# Vibrio cholerae cqsA (CAI-1 autoinducer synthase)

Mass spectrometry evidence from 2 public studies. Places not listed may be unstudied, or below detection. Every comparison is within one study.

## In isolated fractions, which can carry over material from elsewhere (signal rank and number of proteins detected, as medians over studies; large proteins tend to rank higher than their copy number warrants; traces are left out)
- cultured cells, membranes	no. 330 of 1700 (1 study)

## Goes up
- Vibrio cholerae cells | rpoN knockout vs wild type | 1.9× (n=4)
- Vibrio cholerae cells | luxO knockout vs wild type | 2× (n=4)